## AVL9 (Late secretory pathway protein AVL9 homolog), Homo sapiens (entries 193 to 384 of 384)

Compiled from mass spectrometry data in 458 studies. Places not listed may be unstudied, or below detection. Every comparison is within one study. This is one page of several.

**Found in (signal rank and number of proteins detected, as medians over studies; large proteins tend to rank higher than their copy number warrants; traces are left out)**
  neutrophils; #3000 of 5000 (1 study)
  JJN-3 cells; #3900 of 8400 (1 study)
  iPSC-derived neural cells; #3900 of 8300 (1 study)
  induced pluripotent stem cells; #3800 of 7900 (11 studies, middle half 3500 to 4100)
  NCI-H1975 cells; #3200 of 5500 (2 studies, 1900 to 4400)
  Huh7 cells (Homo sapiens with MERS coronavirus); #3500 of 6900 (1 study)
  bronchoalveolar lavage fluid; #2900 of 4600 (1 study)
  induced neurons; #3800 of 7600 (3 studies, 3400 to 4200)
  HEK293T cells; #3800 of 7800 (11 studies, middle half 3500 to 4300)
  pleura; #3200 of 5500 (1 study)
  VCaP cells; #3600 of 7100 (1 study)
  MCF10A cells; #3700 of 7300 (4 studies, 2900 to 4000)
  MCF7 and T47D cells; #3700 of 7400 (1 study)
  JeKo-1 cells; #3200 of 5500 (1 study)
  frontal cortex; #2800 of 4100 (3 studies, 1500 to 2900)
  T cells; #2900 of 4400 (1 study)
  transplanted colon organoids; #3000 of 4700 (1 study)
  NALM-6 cells; #3900 of 8100 (1 study)
  colon; #2900 of 4400 (3 studies, 2800 to 3800)
  colon cancer cells; #3400 of 6100 (1 study)
  OE33 cells; #3200 of 5500 (1 study)
  blood platelets; #2800 of 4100 (1 study)
  MM.1S cells; #3600 of 6800 (5 studies, 2800 to 4200)
  embryonic stem cells; #4000 of 8100 (4 studies, 3700 to 4700)
  BLM cells; #3900 of 7700 (1 study)
  Calu-3 cells; #3800 of 7400 (2 studies, 2600 to 5100)
  SNU-387 cells; #3500 of 6300 (2 studies, 1700 to 5400)
  THP-1 macrophages (Homo sapiens with Vaccinia virus); #3800 of 7200 (1 study)
  monocyte-derived macrophages; #3400 of 5800 (2 studies, 3100 to 3700)
  Merkel cell carcinoma xenograft tumor (Homo sapiens with Mus musculus); #4600 of 11000 (1 study)
  A549-ACE2 cells (Homo sapiens with Severe acute respiratory syndrome coronavirus 2); #3600 of 6300 (1 study)
  IGROV1 cells; #3200 of 5200 (1 study)
  liver sinusoidal endothelial cells; #3700 of 6800 (1 study)
  GAMG cells; #3800 of 7000 (2 studies, 3200 to 4400)
  iPSC-derived midbrain progenitor cells; #3700 of 6700 (1 study)
  iPSC-derived dopaminergic neurons; #4200 of 8800 (1 study)
  PL-21 cells; #3400 of 5700 (1 study)
  MIA PaCa-2 cells; #3800 of 6900 (4 studies, 3600 to 4800)
  DLD-1 cells; #4000 of 7800 (4 studies, 2700 to 6100)
  Caco-2 cells (Homo sapiens with Severe acute respiratory syndrome coronavirus 2); #3600 of 6300 (2 studies, 2200 to 5100)
  A549 cells (Homo sapiens with Simian adenovirus Y25 with Severe acute respiratory syndrome coronavirus 2); #3700 of 6400 (1 study)
  COR-L24 cells; #4200 of 8500 (1 study)
  lentoid bodies; #4300 of 8700 (1 study)
  SW1990 cells; #3900 of 7000 (1 study)
  THP-1 cells; #3600 of 6000 (7 studies, 2300 to 4300)
  SU.86.86 cells; #4100 of 7900 (1 study)
  SaOS-2 cells; #3900 of 7000 (1 study)
  H1299 cells; #4100 of 7500 (2 studies, 4000 to 4200)
  Ishikawa cells; #3900 of 6800 (1 study)
  neural progenitor cells; #4100 of 7500 (2 studies, 3200 to 5100)
  gastric cancer cell lines; #4100 of 7500 (1 study)
  A549-ACE2 cells; #3800 of 6300 (1 study)
  SUM159PT cells; #3700 of 6000 (2 studies, 3100 to 4400)
  skin; #3300 of 4700 (1 study)
  bone marrow plasma cells; #3700 of 5900 (1 study)
  pancreatic tumor; #4400 of 8200 (2 studies, 3800 to 4900)
  CD34+ hematopoietic stem/progenitor cells; #4100 of 7000 (1 study)
  MD55A3 cells; #4300 of 7700 (1 study)
  ovarian tumor; #4200 of 7300 (3 studies, 3500 to 4500)
  kidney tubular epithelial cells; #4700 of 9200 (1 study)
  SK-MEL-147 cells; #4400 of 8000 (1 study)
  tumor; #3900 of 6200 (1 study)
  Huh7 cells; #4200 of 7400 (5 studies, 3100 to 5800)
  PSN1 cells; #4600 of 8900 (1 study)
  QBI-293 cells; #4100 of 7000 (1 study)
  HPNE cells; #3400 of 4900 (1 study)
  RKO cells; #4200 of 7300 (3 studies, 2000 to 4800)
  brain organoids (Homo sapiens with Oropouche virus); #3600 of 5200 (1 study)
  MDA-MB-231 cells; #4200 of 7300 (8 studies, middle half 3500 to 4500)
  HepG2 cells; #4400 of 7800 (11 studies, middle half 4000 to 5100)
  cancer cell lines; #4200 of 7300 (1 study)
  MEG-01 cells; #4300 of 7300 (2 studies, 3800 to 4700)
  gingival fibroblasts (Homo sapiens with Human alphaherpesvirus 1); #3600 of 5200 (1 study)
  A431 cells; #4500 of 8000 (2 studies, 3900 to 5100)
  retinal pigment epithelium; #4200 of 7100 (1 study)
  RC-K8 cells; #4500 of 7800 (1 study)
  dermal fibroblasts; #4300 of 7100 (2 studies, 4000 to 4500)
  Hep3B2.1-7 cells; #4100 of 6600 (1 study)
  CD4+ T cells; #4500 of 7700 (2 studies, 4100 to 4800)
  HaCaT cells; #4800 of 9000 (2 studies, 4100 to 5600)
  microglia; #4300 of 7200 (1 study)
  BE(2)-C cells; #4400 of 7400 (1 study)
  iPSC-derived neurons; #4400 of 7500 (4 studies, 3200 to 4900)
  U1 cells (Homo sapiens with Human immunodeficiency virus 1); #4100 of 6400 (1 study)
  peripheral blood mononuclear cells; #4100 of 6300 (1 study)
  iPSC-derived cardiomyocytes; #4900 of 8800 (2 studies, 4600 to 5200)
  SK-MEL-2 cells; #4200 of 6600 (1 study)
  mesangial cells; #4300 of 6800 (1 study)
  kidney tubulointerstitium; #4300 of 6800 (1 study)
  fibroblasts (Homo sapiens with human cytomegalovirus); #4200 of 6600 (1 study)
  T-ALL cells; #4500 of 7500 (1 study)
  Ewing sarcoma cells; #4500 of 7300 (1 study)
  KBM-7 cells; #4600 of 7500 (1 study)
  organotypic epidermis; #4300 of 6700 (1 study)
  1BR3-hTERT cells; #4600 of 7400 (1 study)
  SNU-423 cells; #4300 of 6600 (1 study)
  HEK293 Flp-In cells; #4900 of 8400 (1 study)
  iPSC-derived retinal pigment epithelium; #4600 of 7600 (1 study)
  HAP1 cells; #4500 of 7200 (7 studies, 2900 to 6000)
  HEK293 cells; #4700 of 7700 (14 studies, middle half 4500 to 4800)
  neural stem cells; #4900 of 8400 (2 studies, 3900 to 6000)
  BJ-5ta cells; #4300 of 6400 (1 study)
  NCI-H2030 cells; #4300 of 6200 (1 study)
  BT-20 cells; #4900 of 8100 (1 study)
  HFFF-TERT fibroblasts (Homo sapiens with Human betaherpesvirus 5); #4500 of 7000 (2 studies, 4300 to 4800)
  EBC-1 cells; #4600 of 7100 (1 study)
  skin organoid epidermis; #4600 of 7100 (1 study)
  OECM-1 cells; #4500 of 6700 (1 study)
  skin fibroblasts; #4800 of 7300 (2 studies, 3600 to 5900)
  HFFF-TERT fibroblasts (Homo sapiens with Vaccinia virus); #4700 of 7200 (1 study)
  HFFF-TERT fibroblasts; #4700 of 7000 (1 study)
  LPS141 cells; #4600 of 6600 (1 study)
  HMC3 cells; #5100 of 8200 (1 study)
  OV81.2 cells; #4800 of 7200 (1 study)
  LM2 cells; #4900 of 7400 (1 study)
  iPSC-derived macrophages; #5500 of 9100 (1 study)
  leukemic stem/progenitor cells; #5200 of 7800 (1 study)
  KYSE-270 cells; #5400 of 8300 (1 study)
  mobilized peripheral blood CD34+ cells; #5400 of 8300 (1 study)
  T-REx-293 cells; #5700 of 8900 (1 study)
  ARPE-19 cells; #5700 of 8300 (1 study)

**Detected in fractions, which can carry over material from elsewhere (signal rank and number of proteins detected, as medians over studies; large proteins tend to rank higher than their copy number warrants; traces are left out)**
  cerebral cortex, synaptoneurosomes; #990 of 5400 (1 study)
  A549 cells, late endosomes (Homo sapiens with Influenza A virus); #1400 of 7200 (1 study)
  A549 cells, early endosomes (Homo sapiens with Influenza A virus); #1700 of 7400 (1 study)
  HEK293F cells, cytoplasm; #1600 of 5700 (1 study)
  angular gyrus, sarkosyl-insoluble fraction; #2100 of 7500 (1 study)

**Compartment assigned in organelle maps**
  cytosol (UniProt gives recycling endosome and membrane); U2OS cells, NCI-H1568 cells, NCI-H1975 cells, NCI-H2009 cells, NCI-H727 cells, SGBS adipocytes, SGBS preadipocytes, A549 cells
  cytosol, including cytoskeleton (UniProt gives recycling endosome and membrane); HCC827 cells, MCF7 cells, NCI-H322 cells

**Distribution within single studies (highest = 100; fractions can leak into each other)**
  biliary tract cancer cell lines 100, large intestine cancer cell lines 93, autonomic ganglia cancer cell lines 77, central nervous system cancer cell lines 76, down to upper aerodigestive tract cancer cell lines 36
  MCF7 cells 100, HCC1419 cells 85, T47D cells 78, MDA-MB-157 cells 59, down to HCC38 cells 37
  SUM185PE cells 100, MDA-MB-468 cells 58, HCC2157 cells 53, MDA-MB-231 cells 51, down to HCC1599 cells 40
  SK-MEL-3 cells 100, SH-4 cells 64, G-361 cells 51, SK-MEL-1 cells 49, down to RPMI-7951 cells 46
  TT cells 100, COR-L24 cells 77, SU.86.86 cells 74, KYSE-270 cells 32
  SK-N-AS cells 100, CAL-33 cells 93, Jurkat cells 75, HEK293T cells 50
  PLC/PRF/5 cells 100, Hep3B cells 78, SNU-182 cells 52, HuH-6 cells 50, down to Huh7 cells 20
  MCF7 cells 100, K562 cells 77, A431 cells 62, BLM cells 58, down to NCI-H2030 cells 44
  AsPC-1 cells 100, Panc 10.05 cells 42, HPAC cells 34, PANC-1 cells 30, down to MIA PaCa-2 cells 14
  PLC/PRF/5 cells 100, Hep3B cells 78, SNU-182 cells 52, Huh-6 cells 50, down to Huh7 cells 20

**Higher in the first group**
  22Rv1 prostate cancer cells vs benign RWPE-1 cells, both in MEM, in human 22Rv1 prostate cancer cells vs human RWPE-1 benign prostate epithelial cells: 6.1× (n=3)
  adrenocortical tumour vs normal adrenal tissue, in adrenal gland tissue from children: 1.6× (n=32)
  triple-negative breast tumor vs matched adjacent non-tumor tissue, in surgically resected breast tissue from patients with triple-negative breast cancer: 2.1× (n=9)
  SARS-CoV-2 infection (24 h) vs mock, in human Calu-3 cells: 1.5× (n=3)
  cortical organoids (IDMA medium) vs undifferentiated iPSCs, in 10-week cortical organoids differentiated from human induced pluripotent stem cells vs human induced pluripotent stem cells (UCLiOO017-A-1 line): 1.8× (n=3)
  MLN4924 vs DMSO in cysteine-free medium, in human HEK293T cells: 1.7× (n=4)
  induced hepatocytes vs iPSCs, both control, in induced hepatocytes differentiated from human iPSCs in culture vs human induced pluripotent stem cells: quantified only in iHep control (n=5)
  ATG12 knockout vs wild type, in human H9 embryonic stem cell-derived induced neurons at day 20 of differentiation: 1.7× (n=4)
  hepatocellular carcinoma tumor vs adjacent non-tumor tissue, in liver tissue from patients with hepatocellular carcinoma: 2.1× (n=124)
  LNCaP prostate cancer cells vs benign RWPE-1 cells, both in MEM, in human LNCaP prostate cancer cells vs human RWPE-1 benign prostate epithelial cells: 4.3× (n=3)
  IGF1 supplementation vs none, day 3 of differentiation, in primary human myotubes differentiated in culture from skeletal muscle myoblasts in serum-free medium: 4.6× (n=4)
  day 10 vs day 1 of differentiation, without IGF1, in primary human myotubes differentiated in culture from skeletal muscle myoblasts in serum-free medium: 3.7× (n=4)
  day 10 vs day 1 of differentiation, with IGF1, in primary human myotubes differentiated in culture from skeletal muscle myoblasts in serum-free medium: 2.4× (n=4)
  day 59 duct-like organoids vs day 13 pancreatic progenitors, in pancreatic cells differentiated in vitro from human embryonic stem cell line HUES8: 2× (n=3)
  PC3 prostate cancer cells vs benign RWPE-1 cells, both in MEM, in human PC3 prostate cancer cells vs human RWPE-1 benign prostate epithelial cells: 4.5× (n=3)
  differentiated vs undifferentiated, wild type, in human SH-SY5Y neuroblastoma cells: 2.8× (n=3)

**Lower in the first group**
  osteogenic induction for 14 days vs growth medium (day 0), mock control cells, in human ASC/TERT1 adipose-derived mesenchymal stem cells carrying an empty vector: 2.8× (n=3)
  osteogenic induction for 14 days vs growth medium (day 0), control shRNA cells, in human ASC/TERT1 adipose-derived mesenchymal stem cells carrying a control shRNA vector: 4.1× (n=3)
  c9+FTLD-TDP vs healthy control, in brain tissue from human donors: 2.7× (n=10)
  development group (neonates and infants) vs children and adults, in brain microvessels isolated from post-mortem human cortex: 2.2× (n=10)
  doxycycline-induced EWSR1-FLI1 knockdown vs untreated, in human CHLA-10 Ewing sarcoma cells with doxycycline-inducible EWSR1-FLI1 shRNA: 1.5× (n=3)
  doxycycline-induced EWSR1-FLI1 knockdown vs untreated, in human EW-22 Ewing sarcoma cells with doxycycline-inducible EWSR1-FLI1 shRNA: 1.7× (n=3)
  cerebral amyloid angiopathy vs non-demented controls (Braak 0-3), in frontal cortex tissue homogenates from human donors: 1.6× (n=5)
  day 7 of differentiation vs day 0 iPSCs, in human Ff-I01 iPSCs differentiated into hepatocyte-like cells in 2D culture: 1.5× (n=3)
  day 9 of differentiation vs day 0 iPSCs, in human Ff-I01 iPSCs differentiated into hepatocyte-like cells in 2D culture: 1.5× (n=3)
  day 11 of differentiation vs day 0 iPSCs, in human Ff-I01 iPSCs differentiated into hepatocyte-like cells in 2D culture: 1.6× (n=3)
  day 13 of differentiation vs day 0 iPSCs, in human Ff-I01 iPSCs differentiated into hepatocyte-like cells in 2D culture: 1.5× (n=3)
  day 17 of differentiation vs day 0 iPSCs, in human Ff-I01 iPSCs differentiated into hepatocyte-like cells in 2D culture: 1.9× (n=2)
  chronic BRAF-inhibitor resistant vs parental, both DMSO-treated, in human K029A melanoma cells: 1.3× (n=3)
  differentiation day 1 (24 h) vs proliferating myoblasts (day -1), in immortalized human KM155C25 skeletal muscle satellite cells: 1.3× (n=3)
  differentiation day 2 (48 h) vs proliferating myoblasts (day -1), in immortalized human KM155C25 skeletal muscle satellite cells: 1.4× (n=3)
  differentiation day 3 (72 h) vs proliferating myoblasts (day -1), in immortalized human KM155C25 skeletal muscle satellite cells: 1.4× (n=3)
  differentiation day 4 (96 h) vs proliferating myoblasts (day -1), in immortalized human KM155C25 skeletal muscle satellite cells: 1.3× (n=3)
  radioresistant vs parental (radiosensitive), in human MDA-MB-231 triple-negative breast cancer cells: 2.5× (n=3)
  IGF1 supplementation vs none, day 9 of differentiation, in primary human myotubes differentiated in culture from skeletal muscle myoblasts in serum-free medium: 4.4× (n=4)

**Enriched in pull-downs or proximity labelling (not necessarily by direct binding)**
  FLAG-GABARAPL1 pull-down vs control, in anti-FLAG pull-downs from human HEK293T cells: quantified only in GABARAPL1 WT (n=2)
  GFP-LC3B pull-down vs GFP-3xFLAG alone, in anti-GFP pull-downs from human MCF-7 cells expressing doxycycline-induced GFP-tagged proteins: quantified only in LC3B (n=4)

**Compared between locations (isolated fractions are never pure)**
  membrane/organelle fraction vs cytosol, resting cells, in Homo sapiens CD4+ T cells: 1.9× higher (n=3)
  isolated cerebral vessels vs bulk cortical tissue, in cortical brain tissue of healthy adult humans: 2.8× lower (n=4)
  foreskin fibroblasts vs HS980 embryonic stem cells, in Homo sapiens: 1.3× higher (n=3)
  immortalized HCMEC/D3 cells vs primary HBMVEC, in Homo sapiens: 2.2× lower (n=3)
  HCT116 vs HCT15 cells, both with BSA vehicle, in Homo sapiens: 2.2× higher (n=6)
  nuclear fraction vs cytoplasmic fraction, in Homo sapiens HEK293F cells: 3.5× lower (n=4)
  hepatic stellate cells vs hepatocytes, in Homo sapiens: 4× lower (n=3)
  KURAMOCHI vs CAOV3 cells, in Homo sapiens: quantified only in CAOV3 (n=6)
  white matter vs cortex in control brain, in laser-microdissected formalin-fixed post-mortem human brain tissue: 7.7× lower (n=3)

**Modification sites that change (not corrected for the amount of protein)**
  S244 phosphorylation (Q8NBF6): 30 min anti-IgM stimulation vs unstimulated, both with DMSO solvent, in human BL-2 Burkitt lymphoma cells: 1.6× higher (n=2)
  S244 phosphorylation (Q8NBF6): 10% serum (10 min) vs untreated, in human DLD-1 cells: 1.6× higher (n=4)
  S244 phosphorylation (Q8NBF6): MRTX1257 (24 h) vs DMSO, in human NCI-H358 lung cancer cells: 1.4× lower (n=4)
  S244 phosphorylation (Q8NBF6): MRTX1257 (72 h) vs DMSO, in human NCI-H358 lung cancer cells: 1.4× lower (n=4)
  S244 phosphorylation (Q8NBF6): additional 10% serum (10 min) vs untreated, in human SU-DHL-4 cells: 67× higher (n=4)
  S244 phosphorylation (Q8NBF6): LB-100 (4 µM, 12 h) vs untreated, in human SW-480 colorectal adenocarcinoma cells: 2.3× higher (n=4)
  S254 phosphorylation (Q8NBF6): 30 min anti-IgM stimulation vs unstimulated, both with DMSO solvent, in human BL-2 Burkitt lymphoma cells: 2.5× higher (n=2)
  S586 phosphorylation (Q8NBF6): DYRK1B-SFB overexpression (doxycycline, 36 h) vs DYRK1B control line, in human RPE1 epithelial cells: 2.9× higher (n=2)